**LOC_Os03g24060 – Mitochondrial fission 1 protein in Oryza sativa**

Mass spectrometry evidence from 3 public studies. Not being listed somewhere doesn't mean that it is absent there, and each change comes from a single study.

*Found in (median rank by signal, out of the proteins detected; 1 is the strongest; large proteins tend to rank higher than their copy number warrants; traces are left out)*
* leaf | no. 2500 of 4500 (2 studies, 1000 to 4000)
* shoot (Oryza sativa with Rhizoctonia solani) | no. 2800 of 4300 (1 study)
* shoot | no. 2900 of 4300 (1 study)